== mt:CoIII, Cytochrome c oxidase subunit 3, Drosophila melanogaster [P00417] ==

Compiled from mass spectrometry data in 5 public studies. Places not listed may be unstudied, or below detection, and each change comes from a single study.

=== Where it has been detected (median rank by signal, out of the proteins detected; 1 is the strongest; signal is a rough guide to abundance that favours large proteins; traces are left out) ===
- flight muscle	rank 1500 of 2200 (1 study)
- head	rank 3000 of 6200 (2 studies, 2000 to 4000)

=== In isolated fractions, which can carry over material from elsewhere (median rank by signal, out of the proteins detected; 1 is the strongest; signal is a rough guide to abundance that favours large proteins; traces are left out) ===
- embryo, nucleus	rank 870 of 3600 (1 study)

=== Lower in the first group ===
- dissected guts of adult female Drosophila melanogaster | P. entomophila infection (16 h) vs uninfected | 4.4× (n=5)